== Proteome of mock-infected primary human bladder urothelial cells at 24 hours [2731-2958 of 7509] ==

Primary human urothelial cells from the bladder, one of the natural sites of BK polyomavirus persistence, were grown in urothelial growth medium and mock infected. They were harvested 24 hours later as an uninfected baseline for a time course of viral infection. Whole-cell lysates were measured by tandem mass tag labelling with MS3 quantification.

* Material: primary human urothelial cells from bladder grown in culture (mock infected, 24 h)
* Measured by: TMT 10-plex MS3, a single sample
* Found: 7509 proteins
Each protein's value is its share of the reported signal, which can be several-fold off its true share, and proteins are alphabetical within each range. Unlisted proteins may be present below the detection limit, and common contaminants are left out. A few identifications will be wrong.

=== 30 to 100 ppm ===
* AARS2 (Alanine--tRNA ligase, mitochondrial) [Q5JTZ9]
* ALDH16A1 (Aldehyde dehydrogenase family 16 member A1) [Q8IZ83]
* ALDH1A2 (Retinal dehydrogenase 2) [O94788]
* ALDH3A1 (Aldehyde dehydrogenase, dimeric NADP-preferring) [P30838]
* ALG5 (Dolichyl-phosphate beta-glucosyltransferase) [Q9Y673]
* ANKRD27 (Ankyrin repeat domain-containing protein 27) [Q96NW4]
* ANKRD50 (Ankyrin repeat domain-containing protein 50) [Q9ULJ7]
* ANKS1A (Ankyrin repeat and SAM domain-containing protein 1A) [Q92625]
* ANP32B (Acidic leucine-rich nuclear phosphoprotein 32 family member B) [Q92688]
* AP3B2 (AP-3 complex subunit beta-2) [Q13367]
* ARHGAP32 (Rho GTPase-activating protein 32) [A7KAX9]
* ATOX1 (Copper transport protein ATOX1) [E5RIM7]
* ATP11A (Probable phospholipid-transporting ATPase IH) [E9PEJ6]
* ATP5IF1 (ATPase inhibitor, mitochondrial) [Q9UII2]
* BCL10 (B-cell lymphoma/leukemia 10) [O95999]
* C3 (Complement C3) [P01024]
* CALCOCO1 (Calcium-binding and coiled-coil domain-containing protein 1) [Q9P1Z2]
* CASC3 (Protein CASC3) [O15234]
* CASP3 (Caspase-3) [P42574]
* CEP131 (Centrosomal protein of 131 kDa) [Q9UPN4]
* CETN2 (Centrin-2) [P41208]
* CHMP2B (Charged multivesicular body protein 2b) [Q9UQN3]
* CKAP2 (Cytoskeleton-associated protein 2) [Q8WWK9]
* CLEC16A (Protein CLEC16A) [Q2KHT3]
* CLIC3 (Chloride intracellular channel protein 3) [O95833]
* COMMD3-BMI1 (Polycomb complex protein BMI-1) [R4GMX3]
* COPS6 (COP9 signalosome complex subunit 6) [Q7L5N1]
* CPSF7 (Cleavage and polyadenylation specificity factor subunit 7) [Q8N684]
* CRLF3 (Cytokine receptor-like factor 3) [Q8IUI8]
* CTDP1 (RNA polymerase II subunit A C-terminal domain phosphatase) [Q9Y5B0]
* CTH (Cystathionine gamma-lyase) [P32929]
* CTSC (Dipeptidyl peptidase 1) [P53634]
* CWC22 (Pre-mRNA-splicing factor CWC22 homolog) [Q9HCG8]
* DAAM1 (Disheveled-associated activator of morphogenesis 1) [Q9Y4D1]
* DAPK3 (Death-associated protein kinase 3) [O43293]
* DCPS (m7GpppX diphosphatase) [Q96C86]
* DCUN1D1 (DCN1-like protein 1) [Q96GG9]
* DDI2 (Protein DDI1 homolog 2) [Q5TDH0]
* DDX10 (Probable ATP-dependent RNA helicase DDX10) [Q13206]
* DFFA (DNA fragmentation factor subunit alpha) [O00273]
* DHX33 (ATP-dependent RNA helicase DHX33) [Q9H6R0]
* DIABLO (Diablo IAP-binding mitochondrial protein) [Q9NR28]
* DIMT1 (Dimethyladenosine transferase) [Q9UNQ2]
* DMXL2 (DmX-like protein 2) [Q8TDJ6]
* DNAJA3 (DnaJ homolog subfamily A member 3, mitochondrial) [Q96EY1]
* DPYSL4 (Dihydropyrimidinase-related protein 4) [O14531]
* DUOX1 (Dual oxidase 1) [Q9NRD9]
* ECHDC1 (Ethylmalonyl-CoA decarboxylase) [Q9NTX5]
* EML2 (Echinoderm microtubule-associated protein-like 2) [O95834]
* ENY2 (Transcription and mRNA export factor ENY2) [Q9NPA8]
* EOGT (EGF domain-specific O-linked N-acetylglucosamine transferase) [Q5NDL2]
* EP400 (E1A-binding protein p400) [Q96L91]
* EPHB2 (Ephrin type-B receptor 2) [P29323]
* ETFDH (Electron transfer flavoprotein-ubiquinone oxidoreductase, mitochondrial) [Q16134]
* FAHD1 (Oxaloacetate tautomerase FAHD1, mitochondrial) [Q6P587]
* FAM98A (Protein FAM98A) [Q8NCA5]
* FGD4 (FYVE, RhoGEF and PH domain-containing protein 4) [F8VWL3]
* FKBP11 (Peptidyl-prolyl cis-trans isomerase FKBP11) [Q9NYL4]
* FKBP3 (Peptidyl-prolyl cis-trans isomerase FKBP3) [Q00688]
* FLAD1 (FAD synthase) [Q8NFF5]
* FMNL3 (Formin-like protein 3) [Q8IVF7]
* FTH1 (Ferritin heavy chain) [P02794]
* FTSJ1 (tRNA (cytidine(32)/guanosine(34)-2'-O)-methyltransferase) [Q9UET6]
* GALNT1 (Polypeptide N-acetylgalactosaminyltransferase 1) [Q10472]
* GET3 (ATPase GET3) [O43681]
* GGA3 (ADP-ribosylation factor-binding protein GGA3) [Q9NZ52]
* GID8 (Glucose-induced degradation protein 8 homolog) [Q9NWU2]
* GK (Glycerol kinase) [P32189]
* GNA11 (Guanine nucleotide-binding protein subunit alpha-11) [P29992]
* GNG12 (Guanine nucleotide-binding protein G(I)/G(S)/G(O) subunit gamma-12) [Q9UBI6]
* GRHPR (Glyoxylate reductase/hydroxypyruvate reductase) [U3KQ56]
* H0YHG0 (DnaJ homolog subfamily C member 14)
* H1-0 (Histone H1.0) [P07305]
* H2AZ1 (Histone H2A.Z) [P0C0S5]
* HEATR3 (HEAT repeat-containing protein 3) [Q7Z4Q2]
* HELZ (Probable helicase with zinc finger domain) [P42694]
* HELZ2 (3'-5' exoribonuclease HELZ2) [Q9BYK8]
* HMCES (Abasic site processing protein HMCES) [Q96FZ2]
* HSPA1L (Heat shock 70 kDa protein 1-like) [P34931]
* IBTK (Inhibitor of Bruton tyrosine kinase) [Q9P2D0]
* IFT74 (Intraflagellar transport protein 74 homolog) [Q96LB3]
* IL1A (Interleukin-1 alpha) [P01583]
* ILKAP (Integrin-linked kinase-associated serine/threonine phosphatase 2C) [Q9H0C8]
* INPP5D (Phosphatidylinositol 3,4,5-trisphosphate 5-phosphatase 1) [Q92835]
* INTS4 (Integrator complex subunit 4) [Q96HW7]
* INTS6 (Integrator complex subunit 6) [Q9UL03]
* KDM1A (Lysine-specific histone demethylase 1A) [O60341]
* KDM2A (Lysine-specific demethylase 2A) [Q9Y2K7]
* KIF26B (Kinesin-like protein KIF26B) [Q2KJY2]
* KIFC1 (Kinesin-like protein KIFC1) [Q9BW19]
* KLC4 (Kinesin light chain 4) [Q9NSK0]
* KNL1 (Outer kinetochore KNL1 complex subunit KNL1) [Q8NG31]
* LARP4 (La-related protein 4) [Q71RC2]
* LAS1L (Ribosomal biogenesis protein LAS1L) [Q9Y4W2]
* LEO1 (RNA polymerase-associated protein LEO1) [Q8WVC0]
* LIMK2 (LIM domain kinase 2) [P53671]
* LIMS1 (LIM and senescent cell antigen-like-containing domain protein 1) [P48059]
* LYPLAL1 (Lysophospholipase-like protein 1) [Q5VWZ2]
* MAP2 (Microtubule-associated protein 2) [P11137]
* MBD2 (Methyl-CpG-binding domain protein 2) [Q9UBB5]
* MFAP1 (Microfibrillar-associated protein 1) [P55081]
* MMAB (Corrinoid adenosyltransferase MMAB) [Q96EY8]
* MOCOS (Molybdenum cofactor sulfurase) [Q96EN8]
* MPDZ (Multiple PDZ domain protein) [F5H1U9]
* MRPL17 (Large ribosomal subunit protein bL17m) [Q9NRX2]
* MRPL24 (Large ribosomal subunit protein uL24m) [Q96A35]
* MRTO4 (mRNA turnover protein 4 homolog) [Q9UKD2]
* MT2A (Metallothionein-2) [P02795]
* MTCL2 (Microtubule cross-linking factor 2) [O94964]
* MTMR6 (Phosphatidylinositol-3,5-bisphosphate 3-phosphatase MTMR6) [Q9Y217]
* MTPN (Myotrophin) [P58546]
* NCDN (Neurochondrin) [Q9UBB6]
* NCK2 (Cytoplasmic protein NCK2) [O43639]
* NCS1 (Neuronal calcium sensor 1) [P62166]
* NCSTN (Nicastrin) [Q92542]
* NDUFAF2 (NADH dehydrogenase [ubiquinone] 1 alpha subcomplex assembly factor 2) [Q8N183]
* NDUFB6 (NADH dehydrogenase [ubiquinone] 1 beta subcomplex subunit 6) [O95139]
* NEB (Nebulin) [P20929]
* NEDD1 (Protein NEDD1) [Q8NHV4]
* NIPSNAP1 (Protein NipSnap homolog 1) [Q9BPW8]
* NIPSNAP2 (Protein NipSnap homolog 2) [O75323]
* NIT1 (Deaminated glutathione amidase) [Q86X76]
* NLRP2 (NACHT, LRR and PYD domains-containing protein 2) [Q9NX02]
* NOL9 (Polynucleotide 5'-hydroxyl-kinase NOL9) [Q5SY16]
* NRAS (GTPase NRas) [P01111]
* NRP1 (Neuropilin-1) [O14786]
* NUMB (Protein numb homolog) [P49757]
* NUP35 (Nucleoporin NUP35) [Q8NFH5]
* NUP88 (Nuclear pore complex protein Nup88) [Q99567]
* OS9 (Protein OS-9) [Q13438]
* OSTF1 (Osteoclast-stimulating factor 1) [Q92882]
* OTUD7B (OTU domain-containing protein 7B) [Q6GQQ9]
* PALS1 (Protein PALS1) [Q8N3R9]
* PCID2 (PCI domain-containing protein 2) [Q5JVF3]
* PDLIM4 (PDZ and LIM domain protein 4) [P50479]
* PEPD (Xaa-Pro dipeptidase) [P12955]
* PFDN6 (Prefoldin subunit 6) [O15212]
* PHAX (Phosphorylated adapter RNA export protein) [Q9H814]
* PIK3R4 (Phosphoinositide 3-kinase regulatory subunit 4) [Q99570]
* PLXNB1 (Plexin-B1) [O43157]
* PMS2 (Mismatch repair endonuclease PMS2) [P54278]
* PNKP (Bifunctional polynucleotide phosphatase/kinase) [Q96T60]
* POLA1 (DNA polymerase alpha catalytic subunit) [A6NMQ1]
* POLE (DNA polymerase epsilon catalytic subunit A) [Q07864]
* POLR3D (DNA-directed RNA polymerase III subunit RPC4) [P05423]
* PPIF (Peptidyl-prolyl cis-trans isomerase F, mitochondrial) [P30405]
* PPM1F (Protein phosphatase 1F) [P49593]
* PPP1R12C (Protein phosphatase 1 regulatory subunit 12C) [Q9BZL4]
* PPP4R3A (Serine/threonine-protein phosphatase 4 regulatory subunit 3A) [Q6IN85]
* PRKAG1 (5'-AMP-activated protein kinase subunit gamma-1) [P54619]
* PSMF1 (Proteasome inhibitor PI31 subunit) [Q92530]
* PTPN14 (Tyrosine-protein phosphatase non-receptor type 14) [Q15678]
* PTPN6 (Tyrosine-protein phosphatase non-receptor type 6) [P29350]
* PYCR2 (Pyrroline-5-carboxylate reductase 2) [Q96C36]
* QSER1 (Glutamine and serine-rich protein 1) [Q2KHR3]
* QTRT1 (Queuine tRNA-ribosyltransferase catalytic subunit 1) [Q9BXR0]
* RABGAP1L (Rab GTPase-activating protein 1-like) [Q5R372]
* RABGGTA (Geranylgeranyl transferase type-2 subunit alpha) [Q92696]
* RAD21 (Double-strand-break repair protein rad21 homolog) [O60216]
* RASSF6 (Ras association domain-containing protein 6) [Q6ZTQ3]
* RB1CC1 (RB1-inducible coiled-coil protein 1) [Q8TDY2]
* RBBP8 (DNA endonuclease RBBP8) [I6L8A6]
* REL (Proto-oncogene c-Rel) [Q04864]
* RFC2 (Replication factor C subunit 2) [P35250]
* RINT1 (RAD50-interacting protein 1) [Q6NUQ1]
* RPAP1 (RNA polymerase II-associated protein 1) [Q9BWH6]
* RPF2 (Ribosome production factor 2 homolog) [Q9H7B2]
* RPRD1A (Regulation of nuclear pre-mRNA domain-containing protein 1A) [Q96P16]
* RSBN1 (Lysine-specific demethylase 9) [Q5VWQ0]
* RTN3 (Reticulon-3) [O95197]
* SARS2 (Serine--tRNA ligase, mitochondrial) [M0QWZ7]
* SCYL2 (SCY1-like protein 2) [Q6P3W7]
* SFSWAP (Splicing factor, suppressor of white-apricot homolog) [Q12872]
* SH2D4A (SH2 domain-containing protein 4A) [Q9H788]
* SHROOM2 (Protein Shroom2) [Q13796]
* SLC30A1 (Proton-coupled zinc antiporter SLC30A1) [Q9Y6M5]
* SLU7 (Pre-mRNA-splicing factor SLU7) [O95391]
* SNCA (Alpha-synuclein) [P37840]
* SNRPGP15 (Putative small nuclear ribonucleoprotein G-like protein 15) [A8MWD9]
* SNTB2 (Beta-2-syntrophin) [Q13425]
* SNX18 (Sorting nexin-18) [Q96RF0]
* SNX27 (Sorting nexin-27) [Q96L92]
* SPTY2D1 (Protein SPT2 homolog) [Q68D10]
* SQLE (Squalene monooxygenase) [Q14534]
* SRBD1 (S1 RNA-binding domain-containing protein 1) [Q8N5C6]
* SRCAP (Helicase SRCAP) [Q6ZRS2]
* SRGAP2 (SLIT-ROBO Rho GTPase-activating protein 2) [O75044]
* SRP19 (Signal recognition particle 19 kDa protein) [P09132]
* SRPRB (Signal recognition particle receptor subunit beta) [Q9Y5M8]
* STAMBP (STAM-binding protein) [O95630]
* STAU2 (Double-stranded RNA-binding protein Staufen homolog 2) [Q9NUL3]
* STT3A (Dolichyl-diphosphooligosaccharide--protein glycosyltransferase subunit STT3A) [P46977]
* TAB1 (TGF-beta-activated kinase 1 and MAP3K7-binding protein 1) [Q15750]
* TASOR2 (Protein TASOR 2) [Q5VWN6]
* TBC1D4 (TBC1 domain family member 4) [O60343]
* TBRG4 (FAST kinase domain-containing protein 4) [Q969Z0]
* TGFBRAP1 (Transforming growth factor-beta receptor-associated protein 1) [Q8WUH2]
* TIMM50 (Mitochondrial import inner membrane translocase subunit TIM50) [Q3ZCQ8]
* TLR3 (Toll-like receptor 3) [O15455]
* TM9SF2 (Transmembrane 9 superfamily member 2) [Q99805]
* TMCO1 (Calcium load-activated calcium channel) [Q9UM00]
* TOMM6 (Mitochondrial import receptor subunit TOM6 homolog) [Q96B49]
* TRAPPC6B (Trafficking protein particle complex subunit 6B) [Q86SZ2]
* TRIT1 (tRNA dimethylallyltransferase) [Q9H3H1]
* TSC22D1 (TSC22 domain family protein 1) [Q15714]
* TTC12 (Tetratricopeptide repeat protein 12) [Q9H892]
* UBAP1 (Ubiquitin-associated protein 1) [Q9NZ09]
* UBL5 (Ubiquitin-like protein 5) [Q9BZL1]
* UBR3 (E3 ubiquitin-protein ligase UBR3) [Q6ZT12]
* UFD1 (Ubiquitin recognition factor in ER-associated degradation protein 1) [Q92890]
* UHRF1 (E3 ubiquitin-protein ligase UHRF1) [Q96T88]
* UNC13D (Protein unc-13 homolog D) [Q70J99]
* URGCP (Up-regulator of cell proliferation) [Q8TCY9]
* USP25 (Ubiquitin carboxyl-terminal hydrolase 25) [Q9UHP3]
* VPS16 (Vacuolar protein sorting-associated protein 16 homolog) [Q9H269]
* VPS25 (Vacuolar protein-sorting-associated protein 25) [Q9BRG1]
* VPS8 (Vacuolar protein sorting-associated protein 8 homolog) [Q8N3P4]
* VRK1 (Serine/threonine-protein kinase VRK1) [Q99986]
* VRK2 (Serine/threonine-protein kinase VRK2) [Q86Y07]
* VWA5A (von Willebrand factor A domain-containing protein 5A) [O00534]
* WDR26 (WD repeat-containing protein 26) [Q9H7D7]
* WDR7 (WD repeat-containing protein 7) [Q9Y4E6]
* YTHDF2 (YTH domain-containing family protein 2) [Q9Y5A9]
* ZC2HC1A (Zinc finger C2HC domain-containing protein 1A) [Q96GY0]
* ZCCHC8 (Zinc finger CCHC domain-containing protein 8) [Q6NZY4]
* ZMYM4 (Zinc finger MYM-type protein 4) [Q5VZL5]
* ZNF330 (Zinc finger protein 330) [Q9Y3S2]
* ZNF687 (Zinc finger protein 687) [Q8N1G0]